Pr-1-1 Pathogenesis-related protein 1-1, Triticum aestivum [C3UZE5]

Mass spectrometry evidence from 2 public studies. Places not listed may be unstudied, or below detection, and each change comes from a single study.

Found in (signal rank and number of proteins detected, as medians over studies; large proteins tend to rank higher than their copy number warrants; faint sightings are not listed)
leaf [#800 of 4100 (1 study)]

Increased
leaf rust (P. triticina race-1, 5 d) vs mock, in susceptible Thatcher, in leaf apoplastic fluid of bread wheat (Triticum aestivum) seedlings: 29-fold (n=3)
leaf rust (P. triticina race-1, 5 d) vs mock, in resistant ThatcherLr1, in leaf apoplastic fluid of bread wheat (Triticum aestivum) seedlings: 45-fold (n=3)

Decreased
drought (20% PEG-6000, 8 days) vs control, in leaves of hydroponically grown wheat seedlings (cultivar Leningradskaya 6): 1.3-fold (n=3)